Rcc1l – RCC1-like G exchanging factor-like protein in Mus musculus

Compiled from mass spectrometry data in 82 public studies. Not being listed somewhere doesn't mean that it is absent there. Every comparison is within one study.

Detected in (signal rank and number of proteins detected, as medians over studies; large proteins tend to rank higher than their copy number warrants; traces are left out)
cardiomyocytes: no. 2000 of 5800 (2 studies, 1500 to 2500)
neural progenitor cells: no. 2500 of 6300 (1 study)
colon epithelial cells: no. 2900 of 7700 (1 study)
mIMCD-3 cells: no. 2500 of 5100 (2 studies, 2000 to 2900)
iKras PDAC cells: no. 2700 of 5100 (1 study)
colon epithelium (Mus musculus with Citrobacter rodentium): no. 3300 of 6300 (1 study)
IMG microglial cells: no. 3700 of 7700 (2 studies, 3200 to 4200)
KP-1 cells: no. 2500 of 3600 (1 study)
quadriceps muscle: no. 2700 of 4000 (1 study)
B16-F10 cells: no. 3600 of 7400 (1 study)
muscle stem cells: no. 3600 of 6900 (1 study)
cancer-associated fibroblasts: no. 3300 of 5500 (1 study)
heart: no. 3500 of 6000 (3 studies, 3300 to 3700)
hepatoma cells: no. 4200 of 8600 (1 study)
kidney: no. 4400 of 9200 (2 studies, 3100 to 5600)
bone marrow inflammatory monocytes: no. 3800 of 6700 (1 study)
Neuro-2a cells: no. 4000 of 7200 (2 studies, 3300 to 4700)
embryonic stem cells: no. 4000 of 7200 (7 studies, 1400 to 5500)
liver: no. 4000 of 7300 (15 studies, middle half 3700 to 4600)
testis: no. 4800 of 9600 (2 studies, 3800 to 5700)
immortalized bone marrow-derived macrophages: no. 3900 of 6300 (1 study)
hepatocytes: no. 4100 of 7100 (2 studies, 3800 to 4500)
Th2 cells: no. 4200 of 7100 (1 study)
RAW264.7 cells: no. 3900 of 6200 (1 study)
LM3 cells: no. 3900 of 5800 (1 study)
primary neurons: no. 4900 of 9200 (1 study)
brown adipose tissue: no. 4600 of 7900 (1 study)
small cell lung cancer cells: no. 3900 of 5700 (1 study)
BV-2 cells: no. 4400 of 7100 (2 studies, 3500 to 5200)
CD8+ T cells: no. 4500 of 7400 (4 studies, 4200 to 4800)
blood progenitor cells: no. 4800 of 8300 (1 study)
embryonic fibroblasts: no. 4500 of 7000 (4 studies, 2000 to 5800)
spinal cord stem cell cultures: no. 4800 of 7700 (1 study)
fibroblasts: no. 5000 of 7900 (1 study)
pancreatic islets: no. 5300 of 8500 (2 studies, 5100 to 5500)
ML-1 cells: no. 4800 of 7000 (1 study)
colon: no. 5700 of 9400 (2 studies, 5400 to 5900)
activated B cells: no. 5300 of 7800 (2 studies, 4900 to 5600)
brain: no. 6900 of 11000 (1 study)

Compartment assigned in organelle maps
mitochondrion: cortical neurons, E14TG2a cells

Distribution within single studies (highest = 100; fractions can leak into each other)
liver 100, kidney 81, brain 48
fractions of 4T1 cells: motile vesicles 100, blebbisomes 71, 2800 g pellet 19, large extracellular vesicles 6, down to small extracellular vesicles 1

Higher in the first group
activated vs naive — primary B cells from mouse lymph nodes — 1.5× (n=3)
anti-CD40 + IL-4 (40 h) vs naive — B cells purified from lymph nodes of adult C57BL/6 mice — 2.1× (n=3)
anti-IgM (40 h) vs naive — B cells purified from lymph nodes of adult C57BL/6 mice — 1.9× (n=3)
anti-IgM + anti-CD40 (40 h) vs naive — B cells purified from lymph nodes of adult C57BL/6 mice — 2.6× (n=3)
anti-IgM + anti-CD40 + IL-4 (40 h) vs naive — B cells purified from lymph nodes of adult C57BL/6 mice — 2.5× (n=3)
anti-IgM + IL-4 (40 h) vs naive — B cells purified from lymph nodes of adult C57BL/6 mice — 2.3× (n=3)
CD3/CD28 activation for 24 h vs non-stimulated, empty vector — primary CD4+ T cells from mice transduced with an empty vector — 1.7× (n=4)
CD3/CD28 activation for 48 h vs non-stimulated, empty vector — primary CD4+ T cells from mice transduced with an empty vector — 2.1× (n=4)
CD3/CD28 stimulation for 48 h vs not stimulated, Foxk1 knockout — CD8+ T cells from wild-type mice — 2× (n=4)
wild-type C. rodentium-attached cells (6 dpi) vs uninfected — EpCAM+ colonic epithelial cells sorted from distal colon of C57BL/6 mice — 1.5× (n=3)
CRM12 C. rodentium-attached cells (6 dpi) vs uninfected — EpCAM+ colonic epithelial cells sorted from distal colon of C57BL/6 mice — 1.6× (n=3)
CYLD-deficient vs wild-type, day 4 of reprogramming — mouse embryonic fibroblasts and early iPSC colonies during reprogramming with Yamanaka factors — 1.6× (n=3)
wild-type Citrobacter rodentium infection vs uninfected — intestinal epithelial cells isolated from the colon of mice — 1.5× (n=2)
liver-specific Lonp1 knockout vs wild type — liver of mice — 2.3× (n=3)

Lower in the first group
germline Ucp1 knockout vs wild type — brown adipose tissue of adult mice — 1.3× (n=8)
C. rodentium-attached vs non-attached cells, wild-type infection at 6 dpi — EpCAM+ colonic epithelial cells sorted from distal colon of C57BL/6 mice — 1.3× (n=3)
advanced NASH (fibrotic) vs normal — liver of mice — 1.7× (n=8)
Psmb7 knockout vs ROSA control knockout, both stimulated with LPS — RAW264.7-Dox-Cas9 mouse macrophage cells with Cas9 induced by doxycycline — 1.7× (n=3)

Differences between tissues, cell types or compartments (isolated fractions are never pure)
MoVes vs small EVs — extracellular vesicles from mouse 4T1 breast cancer cells — 110× higher (n=3)
MoVes vs large EVs — extracellular vesicles from mouse 4T1 breast cancer cells — 14× higher (n=3)
kidney vs liver, ZT4 — Mus musculus nuclear extract — 1.9× lower (n=3)
liver vs brain — Mus musculus — 2× higher (n=2)
lung vs liver, ZT10 — Mus musculus nuclear extract — 8.6× lower (n=3)